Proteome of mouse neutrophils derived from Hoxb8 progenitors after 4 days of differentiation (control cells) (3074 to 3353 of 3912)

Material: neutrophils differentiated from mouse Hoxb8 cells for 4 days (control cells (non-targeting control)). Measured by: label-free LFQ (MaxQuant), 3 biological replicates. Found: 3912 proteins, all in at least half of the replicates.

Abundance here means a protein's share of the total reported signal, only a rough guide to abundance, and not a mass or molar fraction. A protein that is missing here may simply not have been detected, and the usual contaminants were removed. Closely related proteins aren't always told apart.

Cwc27 (Spliceosome-associated protein CWC27 homolog): 17 ppm; Phf5a (PHD finger-like domain-containing protein 5A): 17 ppm, detected in 2 of 3; Cul4a (Cullin-4A): 17 ppm; Las1l (Ribosomal biogenesis protein LAS1L): 17 ppm; Pcnp (PEST proteolytic signal-containing nuclear protein): 17 ppm; Snx20 (Sorting nexin-20): 17 ppm; Cst7 (Cystatin-F): 17 ppm, detected in 2 of 3; Tnpo2 (Transportin-2): 17 ppm; Pcyt2 (Ethanolamine-phosphate cytidylyltransferase): 17 ppm; Rigi (Antiviral innate immune response receptor RIG-I): 17 ppm; Dhx29 (ATP-dependent RNA helicase DHX29): 17 ppm; Cwf19l1 (CWF19-like protein 1): 17 ppm.
Ubr5 (E3 ubiquitin-protein ligase UBR5): 17 ppm; Uqcc2 (Ubiquinol-cytochrome c reductase complex assembly factor 2): 17 ppm; Pdxdc1 (Pyridoxal-dependent decarboxylase domain-containing protein 1): 17 ppm; Tnfsf13 (Tumor necrosis factor ligand superfamily member 13): 17 ppm; Fgd2 (FYVE, RhoGEF and PH domain-containing protein 2): 17 ppm, detected in 2 of 3; Gsk3b (Glycogen synthase kinase-3 beta): 17 ppm; Pnpo (Pyridoxine-5'-phosphate oxidase): 17 ppm; Anapc4 (Anaphase-promoting complex subunit 4): 17 ppm; Steap3 (Metalloreductase STEAP3): 17 ppm; Fdxr (NADPH:adrenodoxin oxidoreductase, mitochondrial): 17 ppm; Nxn (Nucleoredoxin): 17 ppm; Nin (Ninein): 16 ppm.
Plxnc1 (Plexin-C1): 16 ppm; Mcam (Cell surface glycoprotein MUC18): 16 ppm; Ikbkb (Inhibitor of nuclear factor kappa-B kinase subunit beta): 16 ppm; Rbpj (Recombining binding protein suppressor of hairless): 16 ppm; Dok1 (Docking protein 1): 16 ppm; Fam114a2 (Protein FAM114A2): 16 ppm; Cnot10 (CCR4-NOT transcription complex subunit 10): 16 ppm; Tcp11l2 (T-complex protein 11-like protein 2): 16 ppm; Tubgcp3 (Gamma-tubulin complex component 3): 16 ppm; Ndufs6 (NADH dehydrogenase [ubiquinone] iron-sulfur protein 6, mitochondrial): 16 ppm; Mrpl21 (Large ribosomal subunit protein bL21m): 16 ppm, detected in 2 of 3; Kdm3b (Lysine-specific demethylase 3B): 16 ppm.
Ncoa5 (Nuclear receptor coactivator 5): 16 ppm; Q8C708 (Transmembrane protein C16orf54 homolog): 16 ppm, detected in 2 of 3; Fxr2 (RNA-binding protein FXR2): 16 ppm; Itpk1 (Inositol-tetrakisphosphate 1-kinase): 16 ppm; Spag9 (C-Jun-amino-terminal kinase-interacting protein 4): 16 ppm; Mrps16 (Small ribosomal subunit protein bS16m): 16 ppm, detected in 2 of 3; Letmd1 (LETM1 domain-containing protein 1): 16 ppm; Ensa (Alpha-endosulfine): 16 ppm; Telo2 (Telomere length regulation protein TEL2 homolog): 16 ppm, detected in 2 of 3; Fam162a (Protein FAM162A): 16 ppm; Mtor (Serine/threonine-protein kinase mTOR): 16 ppm; Mrpl3 (Large ribosomal subunit protein uL3m): 16 ppm.
Polr2g (DNA-directed RNA polymerase II subunit RPB7): 16 ppm; Uba5 (Ubiquitin-like modifier-activating enzyme 5): 16 ppm, detected in 2 of 3; Thumpd1 (THUMP domain-containing protein 1): 16 ppm; Ogfrl1 (Opioid growth factor receptor-like protein 1): 16 ppm; Prpf3 (U4/U6 small nuclear ribonucleoprotein Prp3): 16 ppm; Nelfe (Negative elongation factor E): 16 ppm; Iap (IgE-binding protein): 16 ppm; Vps33b (Vacuolar protein sorting-associated protein 33B): 16 ppm; Jmjd6 (Bifunctional arginine demethylase and lysyl-hydroxylase JMJD6): 16 ppm; Zyg11b (Protein zyg-11 homolog B): 16 ppm; Scyl1 (N-terminal kinase-like protein): 16 ppm; Ralgapb (Ral GTPase-activating protein subunit beta): 16 ppm.
Asrgl1 (Isoaspartyl peptidase/L-asparaginase): 16 ppm; Plekhg3 (Pleckstrin homology domain-containing family G member 3): 16 ppm; Ptpn2 (Tyrosine-protein phosphatase non-receptor type 2): 16 ppm; Gcc1 (GRIP and coiled-coil domain-containing protein 1): 16 ppm; Poldip2 (Polymerase delta-interacting protein 2): 16 ppm; Gmpr2 (GMP reductase 2): 16 ppm, detected in 2 of 3; Vps37a (Vacuolar protein sorting-associated protein 37A): 16 ppm; Bag1 (BAG family molecular chaperone regulator 1): 16 ppm; Polr2h (DNA-directed RNA polymerases I, II, and III subunit RPABC3): 16 ppm; Akap8 (A-kinase anchor protein 8): 16 ppm; Thoc6 (THO complex subunit 6 homolog): 16 ppm; Vps41 (Vacuolar protein sorting-associated protein 41 homolog): 16 ppm.
Scpep1 (Retinoid-inducible serine carboxypeptidase): 16 ppm; Eipr1 (EARP and GARP complex-interacting protein 1): 16 ppm, detected in 2 of 3; Nedd9 (Enhancer of filamentation 1): 16 ppm; Ckap4 (Cytoskeleton-associated protein 4): 16 ppm; Galnt2 (Polypeptide N-acetylgalactosaminyltransferase 2): 16 ppm; Gnl1 (Guanine nucleotide-binding protein-like 1): 16 ppm; Txnip (Thioredoxin-interacting protein): 16 ppm, detected in 2 of 3; Vps45 (Vacuolar protein sorting-associated protein 45): 16 ppm; Braf (Serine/threonine-protein kinase B-raf): 16 ppm; Cmas (N-acylneuraminate cytidylyltransferase): 16 ppm; Dnajb12 (DnaJ homolog subfamily B member 12): 16 ppm; Selenof (Selenoprotein F): 16 ppm, detected in 2 of 3.
Slc39a11 (Zinc transporter ZIP11): 16 ppm, detected in 2 of 3; Lancl2 (LanC-like protein 2): 16 ppm; Ndrg1 (Protein NDRG1): 15 ppm; Fbxo3 (F-box only protein 3): 15 ppm; Gtf2i (General transcription factor II-I): 15 ppm; Gatad2b (Transcriptional repressor p66-beta): 15 ppm; Nfya (Nuclear transcription factor Y subunit alpha): 15 ppm; St14 (Suppressor of tumorigenicity 14 protein homolog): 15 ppm, detected in 2 of 3; Abcc1 (Multidrug resistance-associated protein 1): 15 ppm; Ndufa6 (NADH dehydrogenase [ubiquinone] 1 alpha subcomplex subunit 6): 15 ppm, detected in 2 of 3; Kif2c (Kinesin-like protein KIF2C): 15 ppm; Xpot (Exportin-T): 15 ppm.
Flad1 (FAD synthase): 15 ppm; Kri1 (Protein KRI1 homolog): 15 ppm; Ercc6l (DNA excision repair protein ERCC-6-like): 15 ppm; Orc4 (Origin recognition complex subunit 4): 15 ppm; Fam234a (Protein FAM234A): 15 ppm; Oxa1l (Mitochondrial inner membrane protein OXA1L): 15 ppm, detected in 2 of 3; Ciao2a (Cytosolic iron-sulfur assembly component 2A): 15 ppm; Mrpl50 (Large ribosomal subunit protein mL50): 15 ppm, detected in 2 of 3; Rnf40 (E3 ubiquitin-protein ligase BRE1B): 15 ppm; Pus1 (Pseudouridylate synthase 1 homolog): 15 ppm; Rabgap1 (Rab GTPase-activating protein 1): 15 ppm; Cpsf7 (Cleavage and polyadenylation specificity factor subunit 7): 15 ppm.
Urod (Uroporphyrinogen decarboxylase): 15 ppm; Gtf2e2 (General transcription factor IIE subunit 2): 15 ppm; Lyrm4 (LYR motif-containing protein 4): 15 ppm; Htt (Huntingtin): 15 ppm; Surf6 (Surfeit locus protein 6): 15 ppm; Slc25a45 (Solute carrier family 25 member 45): 15 ppm, detected in 2 of 3; Exosc7 (Exosome complex exonuclease RRP42): 15 ppm; Hars2 (Histidine--tRNA ligase, mitochondrial): 15 ppm; Cactin (Splicing factor Cactin): 15 ppm; Yipf3 (Protein YIPF3): 15 ppm; Ddx20 (Probable ATP-dependent RNA helicase DDX20): 15 ppm; Mrpl15 (Large ribosomal subunit protein uL15m): 15 ppm.
Dnajc11 (DnaJ homolog subfamily C member 11): 15 ppm; Taf9/Taf9b (Transcription initiation factor TFIID subunit 9): 15 ppm; Maea (E3 ubiquitin-protein transferase MAEA): 15 ppm; Rab24 (Ras-related protein Rab-24): 15 ppm, detected in 2 of 3; Pin1 (Peptidyl-prolyl cis-trans isomerase NIMA-interacting 1): 15 ppm; Git1 (ARF GTPase-activating protein GIT1): 15 ppm; Mdc1 (Mediator of DNA damage checkpoint protein 1): 15 ppm; Fuca1 (Tissue alpha-L-fucosidase): 15 ppm, detected in 2 of 3; Thada (tRNA (32-2'-O)-methyltransferase regulator THADA): 15 ppm; Pxk (PX domain-containing protein kinase-like protein): 15 ppm; Psmf1 (Proteasome inhibitor PI31 subunit): 15 ppm; Coq9 (Ubiquinone biosynthesis protein COQ9, mitochondrial): 15 ppm.
Nadk2 (NAD kinase 2, mitochondrial): 15 ppm, detected in 2 of 3; Ppp2r5c (Serine/threonine-protein phosphatase 2A 56 kDa regulatory subunit gamma isoform): 15 ppm; Scfd2 (Sec1 family domain-containing protein 2): 15 ppm; Sin3b (Paired amphipathic helix protein Sin3b): 15 ppm, detected in 2 of 3; Ep400 (E1A-binding protein p400): 15 ppm; Hells (Lymphocyte-specific helicase): 15 ppm; Thoc3 (THO complex subunit 3): 15 ppm; Optn (Optineurin): 15 ppm; Abcd2 (ATP-binding cassette sub-family D member 2): 15 ppm; Wdr7 (WD repeat-containing protein 7): 15 ppm; Commd10 (COMM domain-containing protein 10): 15 ppm; Dhx30 (ATP-dependent RNA helicase DHX30): 15 ppm.
Ncdn (Neurochondrin): 15 ppm, detected in 2 of 3; Mrpl43 (Large ribosomal subunit protein mL43): 15 ppm; Rmdn1 (Regulator of microtubule dynamics protein 1): 15 ppm; Sipa1l1 (Signal-induced proliferation-associated 1-like protein 1): 15 ppm; Heatr6 (HEAT repeat-containing protein 6): 15 ppm; Ldlr (Low-density lipoprotein receptor): 15 ppm; Rabep2 (Rab GTPase-binding effector protein 2): 14 ppm; Srbd1 (S1 RNA-binding domain-containing protein 1): 14 ppm; Arl2 (ADP-ribosylation factor-like protein 2): 14 ppm; Tmem41b (Transmembrane protein 41B): 14 ppm; Derl1 (Derlin-1): 14 ppm, detected in 2 of 3; Ptp4a2/Ptp4a1 (Protein tyrosine phosphatase type IVA 2): 14 ppm.
Ube2e1 (Ubiquitin-conjugating enzyme E2 E1): 14 ppm, detected in 2 of 3; Smg1 (Serine/threonine-protein kinase SMG1): 14 ppm; Plxna1 (Plexin-A1): 14 ppm; Naa16 (N-alpha-acetyltransferase 16, NatA auxiliary subunit): 14 ppm; Ccnk (Cyclin-K): 14 ppm; Sntb2 (Beta-2-syntrophin): 14 ppm; Oxsm (3-oxoacyl-[acyl-carrier-protein] synthase, mitochondrial): 14 ppm; Cyp51a1 (Lanosterol 14-alpha demethylase): 14 ppm; Strn4 (Striatin-4): 14 ppm; Lmtk2 (Serine/threonine-protein kinase LMTK2): 14 ppm; Yars2 (Tyrosine--tRNA ligase, mitochondrial): 14 ppm; L2hgdh (L-2-hydroxyglutarate dehydrogenase, mitochondrial): 14 ppm.
IntS13 (Integrator complex subunit 13): 14 ppm; Ythdf1 (YTH domain-containing family protein 1): 14 ppm; Spryd4 (SPRY domain-containing protein 4): 14 ppm; Ldhb (L-lactate dehydrogenase B chain): 14 ppm; Runx2 (Runt-related transcription factor 2): 14 ppm; Spag7 (Sperm-associated antigen 7): 14 ppm; Cryz (Quinone oxidoreductase): 14 ppm; Smyd3 (Histone-lysine N-methyltransferase SMYD3): 14 ppm; Cog6 (Conserved oligomeric Golgi complex subunit 6): 14 ppm; Dnmt3a (DNA (cytosine-5)-methyltransferase 3A): 14 ppm; Gm20441 (glutathione transferase): 14 ppm; Alg8 (Dolichyl pyrophosphate Glc1Man9GlcNAc2 alpha-1,3-glucosyltransferase): 14 ppm.
Exosc10 (Exosome complex component 10): 14 ppm; Ppp3cb (Serine/threonine-protein phosphatase 2B catalytic subunit beta isoform): 14 ppm; Ints10 (Integrator complex subunit 10): 14 ppm, detected in 2 of 3; Psmb10 (Proteasome subunit beta type-10): 14 ppm; Themis2 (Protein THEMIS2): 14 ppm; Tpm1 (Tropomyosin 1, alpha): 14 ppm, detected in 2 of 3; Armc8 (Armadillo repeat-containing protein 8): 14 ppm; Mtmr6 (Phosphatidylinositol-3,5-bisphosphate 3-phosphatase MTMR6): 14 ppm; Leo1 (RNA polymerase-associated protein LEO1): 14 ppm; Ppil2 (RING-type E3 ubiquitin-protein ligase PPIL2): 14 ppm; Trmt10c (tRNA methyltransferase 10 homolog C): 14 ppm; Paf1 (RNA polymerase II-associated factor 1 homolog): 14 ppm.
Mrpl28 (Large ribosomal subunit protein bL28m): 14 ppm; Itprid2 (Protein ITPRID2): 14 ppm; Rhbdf2 (Inactive rhomboid protein 2): 14 ppm, detected in 2 of 3; Mepce (7SK snRNA methylphosphate capping enzyme): 14 ppm, detected in 2 of 3; Suz12 (Polycomb protein Suz12): 14 ppm; Isoc1 (Isochorismatase domain-containing protein 1): 14 ppm; Zpr1 (Zinc finger protein ZPR1): 14 ppm; Ciao1 (Probable cytosolic iron-sulfur protein assembly protein CIAO1): 14 ppm; Wdr48 (WD repeat-containing protein 48): 14 ppm; Znf830 (Zinc finger protein 830): 14 ppm; Necap2 (Adaptin ear-binding coat-associated protein 2): 14 ppm, detected in 2 of 3; Cwc15 (Spliceosome-associated protein CWC15 homolog): 14 ppm.
Ccdc6 (Coiled-coil domain-containing protein 6): 14 ppm, detected in 2 of 3; Cnot11 (CCR4-NOT transcription complex subunit 11): 14 ppm; Osbpl7 (Oxysterol-binding protein): 14 ppm; Lss (Lanosterol synthase): 14 ppm; Polr2j (DNA-directed RNA polymerase II subunit RPB11): 14 ppm, detected in 2 of 3; Cdc40 (Pre-mRNA-processing factor 17): 14 ppm; Dcakd (Dephospho-CoA kinase domain-containing protein): 14 ppm; Galnt7 (N-acetylgalactosaminyltransferase 7): 14 ppm; Pex14 (Peroxisomal membrane protein PEX14): 14 ppm; Nelfa (Negative elongation factor A): 14 ppm; Cdc34 (Ubiquitin-conjugating enzyme E2 R1): 14 ppm; Baz2a (Bromodomain adjacent to zinc finger domain protein 2A): 14 ppm.
Acbd5 (Acyl-CoA-binding domain-containing protein 5): 14 ppm; Mrps6 (Small ribosomal subunit protein bS6m): 13 ppm; Mrpl1 (Large ribosomal subunit protein uL1m): 13 ppm; Man2c1 (Alpha-mannosidase 2C1): 13 ppm; Tbc1d1 (TBC1 domain family member 1): 13 ppm; Elp3 (Elongator complex protein 3): 13 ppm; Med23 (Mediator of RNA polymerase II transcription subunit 23): 13 ppm; Tprkb (EKC/KEOPS complex subunit Tprkb): 13 ppm; Aatk (Serine/threonine-protein kinase LMTK1): 13 ppm, detected in 2 of 3; Ndc1 (Nucleoporin NDC1): 13 ppm; Vrk2 (Serine/threonine-protein kinase VRK2): 13 ppm; Atad2b (ATPase family, AAA domain containing 2B): 13 ppm.
Atg16l1 (Autophagy-related protein 16-1): 13 ppm; Dapk2 (Death-associated protein kinase 2): 13 ppm; Fam76b (Protein FAM76B): 13 ppm, detected in 2 of 3; Kifc1 (Kinesin-like protein KIFC1): 13 ppm, detected in 2 of 3; Ppp1r10 (Serine/threonine-protein phosphatase 1 regulatory subunit 10): 13 ppm; Cdkn2d (Cyclin-dependent kinase 4 inhibitor D): 13 ppm; Csf2ra (Granulocyte-macrophage colony-stimulating factor receptor subunit alpha): 13 ppm, detected in 2 of 3; Ltn1 (E3 ubiquitin-protein ligase listerin): 13 ppm; Rbm5 (RNA-binding protein 5): 13 ppm; Phospho1 (Phosphoethanolamine/phosphocholine phosphatase): 13 ppm; Rps6ka4 (Ribosomal protein S6 kinase alpha-4): 13 ppm; Bckdha (2-oxoisovalerate dehydrogenase subunit alpha, mitochondrial): 13 ppm.
Mcl1 (Induced myeloid leukemia cell differentiation protein Mcl-1 homolog): 13 ppm, detected in 2 of 3; Unc45a (Protein unc-45 homolog A): 13 ppm; Notch2 (Neurogenic locus notch homolog protein 2): 13 ppm; Heatr5b (HEAT repeat-containing protein 5B): 13 ppm; Exosc6 (Exosome complex component MTR3): 13 ppm; Tars2 (Threonine--tRNA ligase, mitochondrial): 13 ppm; Stau1 (Double-stranded RNA-binding protein Staufen homolog 1): 13 ppm; Exosc2 (Exosome complex component RRP4): 13 ppm; Coq4 (Ubiquinone biosynthesis protein COQ4 homolog, mitochondrial): 13 ppm; Pitpnm1 (Membrane-associated phosphatidylinositol transfer protein 1): 13 ppm; Dido1 (Death-inducer obliterator 1): 13 ppm; Cdk5rap3 (CDK5 regulatory subunit-associated protein 3): 13 ppm.
Ppil4 (Peptidyl-prolyl cis-trans isomerase-like 4): 13 ppm; Zfand2b (AN1-type zinc finger protein 2B): 13 ppm; Kdm2a (Lysine-specific demethylase 2A): 13 ppm; Gopc (Golgi-associated PDZ and coiled-coil motif-containing protein): 13 ppm, detected in 2 of 3; Crot (Peroxisomal carnitine O-octanoyltransferase): 13 ppm; Tm9sf1 (Transmembrane 9 superfamily member 1): 13 ppm; Tmem209 (Transmembrane protein 209): 13 ppm; Fcho2 (F-BAR domain only protein 2): 13 ppm; Ldlrap1 (Low density lipoprotein receptor adapter protein 1): 13 ppm, detected in 2 of 3; Rab28 (Ras-related protein Rab-28): 13 ppm; Hspa2 (Heat shock-related 70 kDa protein 2): 13 ppm; Itprip (Inositol 1,4,5-trisphosphate receptor-interacting protein): 13 ppm.
Pgpep1 (Pyroglutamyl-peptidase 1): 13 ppm; Mrpl47 (Large ribosomal subunit protein uL29m): 13 ppm; Zng1 (Zinc-regulated GTPase metalloprotein activator 1): 13 ppm; Map3k20 (Mitogen-activated protein kinase kinase kinase 20): 13 ppm, detected in 2 of 3; Mfsd10 (Major facilitator superfamily domain-containing protein 10): 13 ppm, detected in 2 of 3; Ints8 (Integrator complex subunit 8): 13 ppm; Ramac (RNA guanine-N7 methyltransferase activating subunit): 13 ppm, detected in 2 of 3; Eif2b3 (Translation initiation factor eIF2B subunit gamma): 13 ppm; Orc3 (Origin recognition complex subunit 3): 13 ppm; Rbm28 (RNA-binding protein 28): 13 ppm; Hdac2 (Histone deacetylase 2): 13 ppm; Gtf3c3 (General transcription factor IIIC, polypeptide 3): 13 ppm.
Prim2 (DNA primase large subunit): 13 ppm; Lemd3 (Inner nuclear membrane protein Man1): 13 ppm; Ranbp10 (Ran-binding protein 10): 13 ppm; Tfeb (Transcription factor EB): 13 ppm, detected in 2 of 3.